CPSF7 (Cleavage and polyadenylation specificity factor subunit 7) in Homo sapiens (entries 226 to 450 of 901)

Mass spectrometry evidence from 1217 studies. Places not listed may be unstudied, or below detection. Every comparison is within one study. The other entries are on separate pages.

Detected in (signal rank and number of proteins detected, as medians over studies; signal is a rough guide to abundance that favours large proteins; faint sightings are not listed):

- kidney tubules | rank 1300 of 5000 (1 study)
- SF188 cells | rank 950 of 2800 (1 study)
- MOLM-13 cells | rank 1300 of 4800 (4 studies, 970 to 1500)
- hTERT-BJ-5ta fibroblasts | rank 880 of 2300 (1 study)
- DKFZ-BT66 cells | rank 1400 of 5700 (1 study)
- cervical squamous cell carcinoma cells | rank 1400 of 6300 (1 study)
- trophoblast stem cells | rank 1300 of 5200 (2 studies, 1100 to 1500)
- skeletal muscle organoids | rank 550 of 920 (1 study)
- THP-1 cells | rank 1200 of 4600 (18 studies, middle half 1000 to 1500)
- T24 cells | rank 1200 of 4400 (4 studies, 880 to 2000)
- glioma stem cells | rank 1500 of 7000 (3 studies, 1400 to 2200)
- SU-DIPGXIII cells | rank 940 of 2600 (1 study)
- Hs 578T cells | rank 1400 of 5600 (2 studies, 1300 to 1500)
- colorectal adenoma | rank 1300 of 5200 (2 studies, 1100 to 1600)
- pericytes (Homo sapiens with Severe acute respiratory syndrome coronavirus 2) | rank 1500 of 6500 (1 study)
- SD-1 cells | rank 1400 of 5700 (1 study)
- A549-ACE2 cells | rank 1400 of 5700 (3 studies, 1200 to 1800)
- AC16 cells (Homo sapiens with Severe acute respiratory syndrome coronavirus 2) | rank 1200 of 4400 (1 study)
- esophagus | rank 1400 of 5800 (3 studies, 690 to 1900)
- Ewing sarcoma cells | rank 1600 of 7300 (1 study)
- CD4+ T cells | rank 1300 of 5200 (4 studies, 570 to 1700)
- MO3.13 cells | rank 840 of 2000 (2 studies, 220 to 1500)
- PL-21 cells | rank 1400 of 5700 (1 study)
- A549-hACE2 cells | rank 1500 of 6700 (1 study)
- PLB-985 cells | rank 1400 of 5900 (1 study)
- T-ALL cells | rank 1300 of 4800 (2 studies, 1100 to 1500)
- A549-hACE2 cells (Homo sapiens with Severe acute respiratory syndrome coronavirus 2) | rank 1500 of 6700 (1 study)
- LNCaP cells | rank 1300 of 5000 (8 studies, middle half 1100 to 1500)
- stem cell-derived islets | rank 1300 of 4700 (1 study)
- exocrine pancreas | rank 1400 of 5800 (2 studies)
- RPMI-8226 cells | rank 1500 of 6200 (2 studies, 1200 to 1700)
- frontal lobe | rank 1000 of 3000 (1 study)
- peripheral blood leukocytes | rank 1200 of 4100 (1 study)
- colorectal cancer organoids | rank 1500 of 6200 (3 studies, 1200 to 2600)
- OVCAR-8 cells | rank 1500 of 6000 (3 studies, 330 to 2200)
- NCI-H1975 cells | rank 1400 of 5500 (2 studies, 1200 to 1600)
- HepG2 cells | rank 1400 of 5800 (21 studies, middle half 960 to 1900)
- T cells | rank 1200 of 3700 (7 studies, 1100 to 1800)
- kidney tubular epithelial cells | rank 1800 of 9200 (1 study)
- neural stem cell spheroids | rank 970 of 2600 (1 study)
- Huh7 cells (Homo sapiens with Dengue virus) | rank 810 of 1800 (1 study)
- jejunal enteroids | rank 1600 of 6700 (1 study)
- HSMM-C3 cells | rank 1200 of 4100 (1 study)
- hTERT RPE-1 cells | rank 1600 of 7100 (3 studies, 1100 to 4000)
- SIG-M5 cells | rank 1400 of 5800 (1 study)
- KARPAS-45 cells | rank 1100 of 3400 (1 study)
- testis | rank 1400 of 5700 (1 study)
- Ramos cells | rank 1300 of 4500 (5 studies, 730 to 2200)
- MKL-1 cells (Homo sapiens with Merkel cell polyomavirus) | rank 1200 of 3900 (1 study)
- Ishikawa cells | rank 1400 of 5400 (2 studies, 800 to 2000)
- A375 cells | rank 1500 of 5900 (14 studies, middle half 1300 to 1700)
- 2102Ep cells | rank 1100 of 3200 (1 study)
- pericytes (Homo sapiens with Human immunodeficiency virus 1 with Severe acute respiratory syndrome coronavirus 2) | rank 1600 of 6500 (1 study)
- tonsil | rank 1400 of 5000 (1 study)
- Calu-3 cells (Homo sapiens with Severe acute respiratory syndrome coronavirus 2) | rank 1700 of 7400 (4 studies, 890 to 2000)
- adipocytes | rank 1200 of 3700 (2 studies, 760 to 1600)
- NT2-D1 cells | rank 1300 of 4800 (1 study)
- MCF7 and T47D cells | rank 1700 of 7400 (1 study)
- HFF-1 cells (Homo sapiens with Human betaherpesvirus 5) | rank 1400 of 5100 (1 study)
- SET-2 cells | rank 1500 of 5900 (1 study)
- pluripotent stem cells | rank 1500 of 5600 (1 study)
- memory T cells | rank 1400 of 5500 (1 study)
- BT-549 cells | rank 1500 of 5900 (4 studies, 930 to 2200)
- DAOY cells | rank 1500 of 5900 (2 studies, 1400 to 1600)
- ME-1 cells | rank 1500 of 5800 (1 study)
- Caki-1 cells | rank 1000 of 2800 (2 studies, 660 to 1400)
- iPSC-derived cortical neurons | rank 1400 of 5500 (2 studies, 940 to 2000)
- COR-L24 cells | rank 1800 of 8500 (1 study)
- MCF-7 cells | rank 1300 of 4700 (27 studies, middle half 1100 to 1700)
- LS174T cells | rank 1400 of 4700 (2 studies, 1100 to 1600)
- MIA PaCa-2 cells | rank 1400 of 5200 (11 studies, middle half 1100 to 1700)
- naive B cells | rank 1100 of 3300 (2 studies, 940 to 1300)
- RH36 cells | rank 1300 of 4300 (1 study)
- neuroblastoma cells | rank 1000 of 2700 (2 studies)
- HEL92.1.7 cells | rank 1500 of 5800 (1 study)
- HFF-1 cells | rank 1700 of 7200 (2 studies)
- ML-2 cells | rank 1500 of 5800 (1 study)
- T47D cells | rank 1300 of 4300 (8 studies, middle half 1100 to 1500)
- tumor | rank 1600 of 6200 (1 study)
- striatum | rank 580 of 840 (1 study)
- mammary epithelial and breast cancer cell lines | rank 1300 of 4300 (1 study)
- MD55A3 cells | rank 1700 of 7700 (1 study)
- cardiac microtissue | rank 1100 of 3300 (1 study)
- pancreatic neuroendocrine neoplasm | rank 1700 of 7000 (1 study)
- Huh7 cells (Homo sapiens with SARS coronavirus) | rank 1600 of 6500 (1 study)
- HFFF2 cells | rank 1600 of 6700 (1 study)
- PC-3 cells | rank 1500 of 5800 (10 studies, middle half 1300 to 1800)
- iPSC-derived cardioids | rank 1400 of 4600 (1 study)
- HT-1080 cells | rank 1400 of 5000 (5 studies, 830 to 1600)
- HK-2 cells (Homo sapiens with Severe acute respiratory syndrome coronavirus 2) | rank 1300 of 4300 (1 study)
- SK-N-SH cells | rank 1200 of 3300 (1 study)
- AMO-1 cells | rank 1300 of 3900 (2 studies, 1200 to 1300)
- HK-2 cells | rank 1400 of 4600 (2 studies, 1000 to 1700)
- BEAS-2B cells | rank 1400 of 5100 (2 studies, 1400 to 1500)
- brain microvascular endothelial cells | rank 1400 of 4900 (5 studies, 1400 to 1800)
- NCI-H2030 cells | rank 1500 of 5600 (2 studies, 1400 to 1700)
- breast tumor | rank 1400 of 4600 (5 studies, 950 to 1800)
- RT-112 cells | rank 1000 of 2600 (2 studies, 530 to 1500)
- SeAx cells | rank 1200 of 3500 (1 study)
- MDA-MB-231 cells | rank 1400 of 4700 (35 studies, middle half 1000 to 1600)
- astrocytes | rank 1300 of 4000 (3 studies, 980 to 1900)
- A549 cells (Homo sapiens with Simian adenovirus Y25 with Severe acute respiratory syndrome coronavirus 2) | rank 1600 of 6400 (1 study)
- Huh1 cells | rank 1600 of 5900 (2 studies, 1400 to 1700)
- LNCaP AI cells | rank 1700 of 6700 (1 study)
- internal thoracic artery endothelial cells | rank 1100 of 3000 (1 study)
- KM12L4a cells | rank 1500 of 5600 (1 study)
- Huh7 cells (Homo sapiens with Zika virus) | rank 870 of 1800 (1 study)
- SK-MEL-239 cells | rank 1400 of 4700 (1 study)
- iPS cells | rank 1200 of 3400 (5 studies, 1100 to 1400)
- iPSC-derived neurons | rank 1700 of 6800 (6 studies, 260 to 2600)
- BJ-5ta cells | rank 1700 of 6400 (1 study)
- OCI-AML5 cells | rank 1600 of 5900 (1 study)
- pancreatic cancer cells | rank 1600 of 6300 (3 studies, 810 to 2000)
- adrenal gland | rank 1700 of 6900 (2 studies, 1500 to 1900)
- SK-N-SH cells (Homo sapiens with Japanese encephalitis virus) | rank 1200 of 3200 (1 study)
- H4 neuroglioma cells | rank 1200 of 3500 (1 study)
- brain organoids (Homo sapiens with Oropouche virus) | rank 1500 of 5200 (1 study)
- lung endothelial cells | rank 1900 of 8500 (1 study)
- Huh7 xenograft tumor (Homo sapiens with Mus musculus) | rank 1400 of 4400 (1 study)
- ovarian carcinoma | rank 1400 of 4400 (1 study)
- PNT1A cells | rank 1500 of 5300 (1 study)
- LUHMES cells | rank 1400 of 4700 (2 studies, 940 to 1900)
- MDA-MB-231-LM2 cells | rank 1600 of 5600 (1 study)
- PEO1 cells | rank 1700 of 6300 (1 study)
- hepatic stellate cells | rank 1700 of 6400 (1 study)
- brain | rank 1500 of 4900 (4 studies, 1100 to 2500)
- U251 cells | rank 1600 of 5400 (3 studies, 1000 to 1900)
- C-28/I2 cells | rank 1300 of 3800 (1 study)
- thymus | rank 1200 of 3100 (1 study)
- kidney endothelial cells | rank 2000 of 8500 (1 study)
- RKO cells | rank 1600 of 5200 (9 studies, middle half 1300 to 1700)
- WaGa cells (Homo sapiens with Merkel cell polyomavirus) | rank 1400 of 4200 (1 study)
- GSC456 glioblastoma stem cells | rank 1800 of 7000 (1 study)
- diffuse intrinsic pontine glioma cells | rank 1100 of 2600 (1 study)
- ARPE-19 cells | rank 1700 of 6600 (2 studies, 1700 to 1800)
- triple-negative breast cancer cells | rank 1000 of 2300 (1 study)
- KMS-34 cells | rank 1500 of 4700 (1 study)
- THP-1 macrophages | rank 1500 of 4900 (7 studies, 680 to 1900)
- LGG275 astrocytoma cells | rank 1600 of 5300 (1 study)
- colon organoids | rank 1600 of 5400 (2 studies, 1500 to 1600)
- Panc-1 cells | rank 1700 of 5900 (7 studies, 1300 to 2600)
- BE(2)-C cells | rank 1600 of 5400 (2 studies)
- THP-1 cells (Homo sapiens with Semliki Forest virus) | rank 1500 of 4900 (1 study)
- U937 cells | rank 1600 of 5400 (6 studies, 830 to 2200)
- SW1990 cells | rank 1800 of 7000 (1 study)
- bladder cancer cell lines | rank 1500 of 4900 (1 study)
- coronary artery endothelial cells | rank 1500 of 4700 (3 studies, 1300 to 2400)
- rectal cancer | rank 1400 of 4000 (1 study)
- brainstem organoids | rank 1200 of 3000 (1 study)
- brain endothelial cells | rank 2000 of 8500 (1 study)
- cortical organoids | rank 1500 of 4900 (4 studies, 960 to 1700)
- dermal fibroblasts | rank 1700 of 5700 (9 studies, middle half 1400 to 1900)
- SQ20B cells | rank 1200 of 3200 (1 study)
- WM239A cells | rank 1900 of 7200 (1 study)
- HFFF-TERT fibroblasts (Homo sapiens with Vaccinia virus) | rank 1800 of 6900 (2 studies, 1800 to 1900)
- pheochromocytoma cells | rank 1300 of 3600 (1 study)
- IMR-32 cells | rank 1200 of 3200 (1 study)
- ovarian tumor | rank 1900 of 7300 (3 studies, 1500 to 2900)
- bone marrow leukemic blasts | rank 1000 of 2200 (1 study)
- Panc 10.05 cells | rank 1600 of 5500 (1 study)
- H1299 cells | rank 1900 of 7300 (3 studies, 1500 to 4900)
- Mono-Mac-6 cells | rank 1700 of 6000 (1 study)
- ALL-SIL cells | rank 1300 of 3300 (1 study)
- SW48 cells | rank 1300 of 3400 (1 study)
- BxPC-3 cells | rank 1300 of 3300 (3 studies, 1300 to 1400)
- acute myeloid leukemia cells | rank 1400 of 4300 (1 study)
- A431/CCKBR cells | rank 1300 of 3500 (1 study)
- PeTa cells | rank 1300 of 3700 (1 study)
- intrahepatic cholangiocarcinoma cell lines | rank 1100 of 2700 (1 study)
- pancreatic duct-like organoids | rank 1600 of 5200 (2 studies, 1200 to 2000)
- prostate | rank 1500 of 4700 (2 studies, 1300 to 1700)
- HFFF-TERT fibroblasts | rank 1900 of 6900 (2 studies, 1800 to 1900)
- SK-N-SH cells (Homo sapiens with West Nile virus) | rank 1300 of 3200 (1 study)
- iPSC-derived midbrain dopaminergic neurons | rank 1800 of 6800 (2 studies, 1500 to 2200)
- differentiated neurons | rank 1300 of 3200 (1 study)
- MDA-MB-436 cells | rank 910 of 1600 (1 study)
- iPSC-derived cardiomyocytes | rank 1500 of 4600 (8 studies, middle half 1100 to 2000)
- UM-UC-3 cells | rank 1400 of 4100 (2 studies, 1100 to 1800)
- mesenchymal stem cells | rank 1800 of 6300 (3 studies, 1500 to 1900)
- small airway | rank 1200 of 2600 (1 study)
- epithelium overlying fibroblastic foci | rank 1100 of 2500 (1 study)
- melanoma | rank 1900 of 7300 (3 studies, 1400 to 2300)
- cholangiocytes | rank 2000 of 7500 (1 study)
- GAMG cells | rank 1900 of 7000 (2 studies, 1700 to 2100)
- A549 cells (Homo sapiens with Severe acute respiratory syndrome coronavirus 2) | rank 1400 of 4100 (4 studies, 350 to 2300)
- OKF6/TERT1 cells | rank 1500 of 4100 (1 study)
- hCMEC/D3 cells | rank 1700 of 5500 (2 studies, 1600 to 1800)
- UT-7 cells | rank 1700 of 5900 (1 study)
- lymphoblastoid cells | rank 1400 of 3600 (2 studies, 1100 to 1700)
- HaCaT cells | rank 1300 of 3200 (8 studies, middle half 1000 to 1500)
- CD4+CCR6+ T cells | rank 1600 of 5000 (1 study)
- HFFF-TERT fibroblasts (Homo sapiens with Human betaherpesvirus 5) | rank 1900 of 7000 (2 studies, 1800 to 2100)
- DLD-1 cells | rank 1400 of 3800 (9 studies, middle half 1200 to 1500)
- SaOS-2 cells | rank 1700 of 5400 (2 studies, 1200 to 2200)
- A375R cells | rank 1700 of 5600 (1 study)
- LNCaP-abl cells | rank 1000 of 1900 (1 study)
- luminal progenitor cells | rank 1800 of 5800 (1 study)
- iPSC-derived astrocytes | rank 1900 of 6900 (3 studies, 1300 to 2100)
- NCH82 cells | rank 1200 of 2600 (1 study)
- glioblastoma cells | rank 1600 of 5000 (6 studies, 700 to 2200)
- MCF10A cells | rank 1800 of 6000 (8 studies, middle half 1600 to 2000)
- choroid plexus organoids | rank 1800 of 6300 (1 study)
- SK-MEL-28 cells | rank 1900 of 7000 (2 studies, 1400 to 2500)
- epithelial cells | rank 1200 of 2900 (1 study)
- jejunal enterocytes | rank 1800 of 6200 (1 study)
- jejunal mucosa | rank 1900 of 6400 (1 study)
- cardiac endothelial cells | rank 2100 of 8400 (1 study)
- induced hepatocytes | rank 1800 of 5900 (1 study)
- stratum corneum | rank 1400 of 3500 (1 study)
- nasal epithelium ALI culture | rank 1500 of 4300 (1 study)
- PEER cells | rank 1400 of 3400 (1 study)
- AsPC-1 cells | rank 1500 of 4000 (3 studies, 1400 to 1700)
- oral squamous cell carcinoma tissue | rank 980 of 1700 (1 study)
- iPSC-derived myoblasts | rank 1800 of 5700 (1 study)
- P12-ICHIKAWA cells | rank 1400 of 3300 (1 study)
- osteosarcoma cells | rank 2000 of 7100 (1 study)
- intermediate monocytes | rank 1500 of 4100 (1 study)
- OCI-AML3 cells | rank 1600 of 4300 (3 studies, 1500 to 1700)
- white matter | rank 2000 of 6900 (1 study)
- iPSC-derived macrophages | rank 2000 of 7200 (2 studies, 1700 to 2400)
- melanoma tumor | rank 1200 of 2700 (1 study)
- aortic endothelial cells | rank 1900 of 6100 (2 studies, 1700 to 2000)
- NCI-H1568 cells | rank 2000 of 7200 (1 study)
- colon cancer cells | rank 1900 of 6100 (1 study)
- enteroids | rank 1900 of 6300 (1 study)